## Putative IclR-family transcriptional regulator (SCO1872) in Streptomyces coelicolor

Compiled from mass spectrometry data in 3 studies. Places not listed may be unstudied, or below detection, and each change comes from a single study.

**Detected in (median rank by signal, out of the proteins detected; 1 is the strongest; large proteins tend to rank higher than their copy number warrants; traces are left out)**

* cultured cells — no. 860 of 1900 (2 studies, 790 to 930)

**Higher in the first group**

* mycelium of Streptomyces coelicolor M1152 from batch fermentations vs mycelium of Streptomyces coelicolor M145 from batch fermentations | M1152 vs M145 at 33 h after inoculation | 2.2-fold (n=3)
* Streptomyces coelicolor colonies grown on SFM agar | strain 8H1B vs wild type | 7-fold (n=3)
* Streptomyces coelicolor colonies grown on SFM agar | strain 9H1B vs wild type | 6.4-fold (n=3)